# TARDBP (TAR DNA-binding protein 43) in Macaca fascicularis

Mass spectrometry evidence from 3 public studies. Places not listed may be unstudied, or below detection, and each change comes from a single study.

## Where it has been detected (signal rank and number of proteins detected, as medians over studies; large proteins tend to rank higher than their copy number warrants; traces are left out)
- liver | no. 1700 of 4300 (1 study)
- cerebral cortex | no. 1900 of 5300 (1 study)
- spinal cord | no. 3600 of 5200 (1 study)

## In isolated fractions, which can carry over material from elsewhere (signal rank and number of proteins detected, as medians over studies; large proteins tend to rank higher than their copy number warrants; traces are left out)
- cerebral cortex, synaptosomes | no. 1700 of 7900 (1 study)